# MPZL1 Myelin protein zero-like protein 1, Homo sapiens (entries 1 to 241 of 723)

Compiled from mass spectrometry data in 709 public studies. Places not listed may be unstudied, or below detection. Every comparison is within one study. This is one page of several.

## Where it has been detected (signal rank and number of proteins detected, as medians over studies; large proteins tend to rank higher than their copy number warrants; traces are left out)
adipose-derived stem cells; #350 of 3100 (1 study)
bone marrow mesenchymal progenitor cells; #530 of 3500 (1 study)
OV231 cells; #800 of 7200 (1 study)
BeWo b30 cells; #610 of 4000 (1 study)
differentiated neural progenitor cells; #830 of 5900 (1 study)
A549-ACE2 cells (Homo sapiens with Severe acute respiratory syndrome-related coronavirus); #1100 of 5700 (1 study)
ACH-3P cells; #780 of 2600 (1 study)
hepatic stellate cells; #1300 of 6400 (1 study)
induced hepatocytes; #1200 of 5900 (1 study)
soleus muscle; #1200 of 5800 (1 study)
aortic smooth muscle cells; #1300 of 5300 (1 study)
temporal artery; #1100 of 4200 (1 study)
PEO1 cells; #1500 of 6300 (1 study)
astrocytes (Homo sapiens with Human immunodeficiency virus 1 with Severe acute respiratory syndrome coronavirus 2); #1400 of 5600 (1 study)
astrocytes (Homo sapiens with Severe acute respiratory syndrome coronavirus 2); #1400 of 5600 (1 study)
KM12L4a cells; #1500 of 5600 (1 study)
astrocytes; #1500 of 5600 (1 study)
Ewing sarcoma cells; #1700 of 7300 (1 study)
Flp-In T-REx 293 cells; #1800 of 8300 (1 study)
iPSC-derived midbrain dopaminergic neurons; #1700 of 6800 (2 studies, 1600 to 1700)
iPSC-derived neurons; #1700 of 6900 (5 studies, 1300 to 2700)
cholangiocytes; #1800 of 7500 (1 study)
urine; #950 of 2100 (4 studies, 700 to 1500)
MOLM-13 cells; #1300 of 3800 (1 study)
colon organoids; #1800 of 7500 (1 study)
pericytes (Homo sapiens with Severe acute respiratory syndrome coronavirus 2); #1700 of 6500 (1 study)
iPSC-derived cardiomyocytes; #2000 of 8800 (2 studies, 1100 to 2900)
OECM-1 cells; #1800 of 6700 (1 study)
dermal fibroblasts; #1700 of 5700 (9 studies, middle half 1400 to 1900)
OV81.2 cells; #1900 of 7200 (1 study)
BEAS-2B cells; #1600 of 5100 (2 studies, 1100 to 2100)
mesangial cells; #1900 of 6800 (1 study)
RPMI-8226 cells; #1800 of 6200 (2 studies, 1300 to 2300)
DKFZ-BT40 cells; #1800 of 5600 (1 study)
pancreatic duct-like organoids; #1500 of 3900 (1 study)
cultured adipocytes; #1900 of 6000 (1 study)
pericytes (Homo sapiens with Human immunodeficiency virus 1 with Severe acute respiratory syndrome coronavirus 2); #1900 of 6500 (1 study)
induced neurons; #1900 of 5900 (5 studies, 810 to 3400)
SNU-423 cells; #2000 of 6600 (1 study)
Hep3B2.1-7 cells; #2000 of 6600 (1 study)
3D bone model; #1400 of 3300 (1 study)
BT40 cells; #1700 of 4600 (1 study)
placenta barrier model; #2100 of 7000 (1 study)
JHOC-5 cells; #2100 of 6900 (2 studies, 1300 to 2900)
thoracic aorta; #2100 of 6800 (1 study)
coronary artery smooth muscle cells; #1500 of 3600 (2 studies, 1300 to 1800)
OMM2.3 cells; #1500 of 3300 (1 study)
trophectoderm-like cells; #2400 of 8600 (1 study)
MCF10A cells; #2100 of 6300 (7 studies, 810 to 2800)
iPSC-derived dopaminergic neurons; #2500 of 8800 (1 study)
U-87 MG cells; #2300 of 7900 (2 studies, 1900 to 2800)
brain organoids (Homo sapiens with Oropouche virus); #1900 of 5200 (1 study)
WI-38 cells; #1300 of 2500 (1 study)
mesenchymal stem cells; #2100 of 6300 (3 studies, 2000 to 4000)
HMy2.C1R cells; #2400 of 7700 (1 study)
synovial fibroblasts; #1700 of 4100 (2 studies, 1500 to 2000)
pericytes; #2200 of 6500 (1 study)
KGN cells; #1900 of 4600 (2 studies)
proximal tubular epithelial cells; #2200 of 6400 (1 study)
SK-N-BE(2) cells; #2300 of 6600 (2 studies, 1700 to 2800)
blood outgrowth endothelial cells; #2600 of 8300 (1 study)
N/TERT-1 keratinocytes; #2300 of 6900 (1 study)
1321N1 cells; #3000 of 11000 (1 study)
lentoid bodies; #2600 of 8700 (1 study)
occipital artery; #1800 of 4200 (1 study)
H1944 cells; #1500 of 2700 (1 study)
A549-ACE2 cells; #2200 of 6000 (2 studies, 1100 to 3300)
foreskin fibroblasts; #2000 of 4900 (2 studies, 1500 to 2500)
keratinocytes; #1900 of 4300 (3 studies, 610 to 2000)
bronchial epithelial cells; #2100 of 5500 (1 study)
glioblastoma cells; #2400 of 6700 (2 studies, 1600 to 3100)
EGI-1 cells; #2200 of 5800 (1 study)
bone marrow mesenchymal stromal cells; #2000 of 4800 (2 studies, 1800 to 2300)
RCC4 cells; #2300 of 6300 (1 study)
myotubes; #2000 of 4800 (1 study)
SCC61 cells; #1700 of 3300 (1 study)
liver endothelial cells; #2700 of 8400 (1 study)
osteoblasts; #2500 of 7100 (1 study)
KM12C cells; #2500 of 6800 (1 study)
BT-549 cells; #2500 of 7200 (2 studies, 1900 to 3200)
ARPE-19 cells; #2400 of 6600 (2 studies, 2200 to 2700)
brown adipocytes; #1700 of 3100 (1 study)
cortical organoids; #2200 of 5400 (2 studies, 1900 to 2500)
HFF-1 cells; #2100 of 4700 (4 studies, 1900 to 2800)
SF188 cells; #1600 of 2800 (1 study)
DU145 cells; #2400 of 6200 (2 studies, 1700 to 3100)
SNU-387 cells; #2400 of 6300 (2 studies, 1800 to 3000)
MDA-MB-231 cells; #2300 of 5900 (17 studies, middle half 2100 to 3100)
trophoblast stem cells; #2200 of 5200 (2 studies, 2100 to 2300)
KM12SM cells; #2500 of 6700 (1 study)
skeletal muscle myotubes; #1800 of 3600 (1 study)
A549 cells (Homo sapiens with Simian adenovirus Y25 with Severe acute respiratory syndrome coronavirus 2); #2500 of 6400 (1 study)
aortic endothelial cells; #2400 of 6100 (2 studies, 1600 to 3300)
cerebral organoids; #2400 of 6100 (6 studies, 1600 to 3400)
A549-ACE2 cells (Homo sapiens with Severe acute respiratory syndrome coronavirus 2); #2400 of 6000 (2 studies, 1300 to 3500)
coronary artery endothelial cells; #2000 of 3900 (2 studies, 1500 to 2500)
pancreatic cancer cell lines; #1800 of 3500 (1 study)
HepG2 cells; #2600 of 6700 (17 studies, middle half 2300 to 2800)
Huh7 cells; #2700 of 7300 (10 studies, middle half 2300 to 2800)
T-REx-293 cells; #3000 of 8900 (1 study)
meibomian gland carcinoma cells; #1900 of 3800 (1 study)
bronchial epithelial cells (Homo sapiens with Severe acute respiratory syndrome-related coronavirus); #2400 of 5400 (1 study)
aortic valve; #2000 of 3800 (1 study)
gastric cancer cell lines; #2800 of 7500 (1 study)
SK-MEL-28 cells; #3300 of 11000 (1 study)
prostate cancer organoids; #2700 of 7100 (1 study)
bile duct; #2200 of 4600 (1 study)
skin fibroblasts; #2100 of 4100 (7 studies, 1000 to 2800)
IMR-90 cells; #2800 of 7500 (1 study)
patient-derived tumoroids; #2700 of 6600 (1 study)
H1299 cells; #2800 of 7500 (2 studies, 2400 to 3300)
SW620 cells; #2700 of 6800 (3 studies, 2700 to 3200)
cardiac endothelial cells; #3000 of 8400 (1 study)
HFF-1 cells (Homo sapiens with Monkeypox virus); #1800 of 3000 (1 study)
A549 cells; #2800 of 6900 (21 studies, middle half 2400 to 3200)
BE(2)-C cells; #2900 of 7400 (1 study)
colon goblet cells; #2800 of 6800 (1 study)
iPSC-derived myoblasts; #2500 of 5700 (1 study)
HT-29 cells; #3200 of 9100 (3 studies, 210 to 4000)
HEK293 Flp-In cells; #3100 of 8400 (1 study)
DKFZ-BT66 cells; #2500 of 5700 (1 study)
bronchial epithelial cells (Homo sapiens with Severe acute respiratory syndrome coronavirus 2); #2500 of 5400 (1 study)
HGEK-16 gingival keratinocytes (Homo sapiens with Aggregatibacter aphrophilus with Aggregatibacter actinomycetemcomitans); #1900 of 3300 (1 study)
HGEK-16 gingival keratinocytes; #1900 of 3100 (1 study)
colorectal tumor; #3400 of 10000 (1 study)
pancreatic cancer cells; #2700 of 6300 (3 studies, 1800 to 4300)
H4 neuroglioma cells; #2000 of 3500 (1 study)
MDA-MB-468 cells; #2800 of 6700 (3 studies, 1900 to 2900)
hTERT RPE-1 cells; #3000 of 7800 (2 studies, 1700 to 4300)
limbal epithelial stem cells; #2200 of 4100 (1 study)
prostate tumor orthograft (Homo sapiens with Mus musculus); #1900 of 3000 (1 study)
muscle-tendon tissue; #1900 of 3000 (1 study)
Huh7 cells (Homo sapiens with MERS coronavirus); #2800 of 6900 (1 study)
HBLAK cells; #1700 of 2400 (1 study)
olfactory mucosa; #2000 of 3300 (1 study)
LX-2 cells; #2900 of 7300 (2 studies, 2400 to 3500)
fibroblasts; #2800 of 6800 (5 studies, 1700 to 4700)
PC-3 cells; #2900 of 6900 (7 studies, 1400 to 3900)
kidney endothelial cells; #3200 of 8500 (1 study)
cardiac fibroblasts; #2200 of 3900 (1 study)
SW480 cells; #3000 of 7400 (6 studies, 1800 to 5400)
LPS141 cells; #2800 of 6600 (1 study)
Tig120 fibroblasts; #2000 of 3500 (1 study)
pancreatic stellate cells; #2300 of 4200 (1 study)
olfactory bulb; #2000 of 3300 (1 study)
OVCAR-8 cells; #2700 of 6000 (1 study)
RD cells (Homo sapiens with Enterovirus A71); #1800 of 2600 (1 study)
JSQ-3 cells; #2000 of 3300 (1 study)
hippocampal graft (Homo sapiens with Mus musculus); #3100 of 7600 (1 study)
neural stem cells; #3200 of 8400 (2 studies, 3000 to 3500)
HEK293 cells; #3000 of 7100 (29 studies, middle half 2200 to 3700)
valve interstitial cells; #3100 of 7600 (1 study)
endothelial colony forming cells; #3200 of 8300 (1 study)
brain endothelial cells; #3300 of 8500 (1 study)
HAP1 cells; #3000 of 7100 (10 studies, middle half 2400 to 4100)
MIA PaCa-2 cells; #2900 of 6400 (6 studies, 2100 to 3600)
OKF6/TERT1 cells; #2300 of 4100 (1 study)
stem cell-derived islets; #2400 of 4700 (1 study)
bone marrow mesenchymal stem cells; #3000 of 7100 (1 study)
SK-HEP-1 cells; #2200 of 3600 (1 study)
U251 cells; #2600 of 5400 (3 studies, 1900 to 3500)
HUVEC; #3300 of 8500 (3 studies, 2500 to 3300)
HD-MB03 cells; #2400 of 4300 (2 studies, 1600 to 3200)
Huh7 cells (Homo sapiens with SARS coronavirus); #2900 of 6500 (1 study)
lung endothelial cells; #3300 of 8500 (1 study)
iPSC-derived cortical neurons; #2700 of 5500 (2 studies, 2100 to 3200)
lung microvascular endothelial cells; #2500 of 4600 (1 study)
liver sinusoidal endothelial cells; #3000 of 6800 (1 study)
HGEK-16 gingival keratinocytes (Homo sapiens with Aggregatibacter actinomycetemcomitans); #2100 of 3300 (1 study)
ACHN cells; #2100 of 3400 (1 study)
blood; #2100 of 3400 (1 study)
myoblasts (Homo sapiens with Zika virus); #2100 of 3300 (1 study)
Ramos cells; #3000 of 6700 (2 studies, 1900 to 4100)
H441 cells; #3200 of 7600 (3 studies, 1300 to 4400)
HMC3 cells; #3300 of 8100 (2 studies, 2400 to 4200)
A549 cells (Homo sapiens with Severe acute respiratory syndrome coronavirus 2); #2700 of 5500 (2 studies, 1300 to 4200)
H460 cells; #2500 of 4800 (2 studies, 1300 to 3800)
AMO-1 cells; #2700 of 5300 (1 study)
A549 cells (Homo sapiens with Influenza A virus); #3100 of 7100 (4 studies, 2500 to 4000)
AC16 cells; #3000 of 6500 (2 studies, 2500 to 3400)
iPSC-derived astrocytes (Homo sapiens with JC polyomavirus); #3200 of 7600 (1 study)
NB1 cells; #3400 of 8300 (2 studies, 3000 to 3800)
GSC456 glioblastoma stem cells; #3100 of 7000 (1 study)
HT-1080 cells; #3400 of 8500 (2 studies, 3000 to 3900)
microglia; #3200 of 7200 (1 study)
myoblasts; #2200 of 3400 (1 study)
A2780 cells; #3200 of 7300 (3 studies, 2500 to 4600)
kidney tubular epithelial cells; #3600 of 9200 (1 study)
SaOS-2 cells; #2800 of 5400 (2 studies, 1500 to 4000)
BT-20 cells; #3400 of 8100 (1 study)
EBC-1 cells; #3200 of 7100 (1 study)
induced pluripotent stem cells; #3400 of 7900 (12 studies, middle half 2500 to 4100)
SK-N-SH cells (Homo sapiens with Severe acute respiratory syndrome coronavirus 2); #2600 of 4600 (1 study)
HGEK-16 gingival keratinocytes (Homo sapiens with Aggregatibacter aphrophilus); #2200 of 3300 (1 study)
HUVEC-CS cells; #3000 of 5900 (1 study)
iPSC-derived astrocytes; #3200 of 6900 (3 studies, 1100 to 4200)
CuFi-5 cells; #2300 of 3700 (1 study)
DAOY cells; #3200 of 7000 (1 study)
dermal lymphatic endothelial cells; #2600 of 4600 (1 study)
HK-2 cells (Homo sapiens with Severe acute respiratory syndrome coronavirus 2); #2600 of 4300 (1 study)
hepatocyte-like cells; #2200 of 3300 (1 study)
HFF-1 cells (Homo sapiens with Human betaherpesvirus 5); #2800 of 5100 (1 study)
AGS cells; #3100 of 6400 (2 studies, 3000 to 3200)
iPSC-derived podocytes; #2300 of 3400 (1 study)
LS1034 cells; #3500 of 7900 (1 study)
PSN1 cells; #3700 of 8900 (1 study)
liver; #2900 of 5600 (3 studies, 2700 to 5200)
RS4;11 cells; #3000 of 5800 (1 study)
embryoid bodies; #2700 of 4700 (1 study)
brainstem; #2500 of 4000 (1 study)
transplanted colon organoids; #2700 of 4700 (1 study)
HEK293A cells; #2600 of 4400 (1 study)
endothelial cells; #2600 of 4300 (1 study)
femoral artery; #2400 of 3600 (1 study)
HLE-B3 cells; #2700 of 4600 (1 study)
DLD-1 cells; #3700 of 8900 (3 studies, 2800 to 5900)
pluripotent stem cell-derived neurons; #2500 of 4100 (1 study)
SQ20B cells; #2200 of 3200 (1 study)
SU.86.86 cells; #3500 of 7900 (1 study)
AC16 cells (Homo sapiens with Severe acute respiratory syndrome coronavirus 2); #2600 of 4400 (1 study)
LS174T cells; #3100 of 6000 (1 study)
head and neck squamous cell carcinoma tumor; #3800 of 9200 (1 study)
HCT116 cells; #3200 of 6500 (18 studies, middle half 2800 to 3400)
ERα-CALUX cells; #2700 of 4700 (1 study)
K562 cells; #3100 of 6200 (16 studies, middle half 2200 to 3600)
LUHMES cells; #2700 of 4700 (2 studies, 2500 to 3000)
granulosa cells; #2700 of 4600 (3 studies, 2300 to 2800)
MFM223 and MDA-MB-231 cells; #3300 of 6900 (1 study)
HPNE cells; #2800 of 4900 (1 study)
RPE1 cells; #2900 of 5100 (2 studies, 2700 to 3000)
cancer cell lines; #3400 of 7300 (1 study)
iPSC-derived cardiac cells; #3300 of 6800 (1 study)
HCCLM3 cells; #3100 of 5800 (1 study)
BJ-5ta cells; #3200 of 6400 (1 study)
melanoma cells; #3500 of 7400 (1 study)
A-498 cells; #3500 of 7400 (1 study)
U2OS cells; #3500 of 7400 (9 studies, middle half 3200 to 3700)
SUM159PT cells; #3100 of 6000 (4 studies, 1800 to 4400)
A549 cells (Homo sapiens with Human adenovirus C serotype 5); #3000 of 5600 (1 study)
cultured cancer cells; #3700 of 8300 (1 study)
midbrain organoids; #3200 of 6300 (1 study)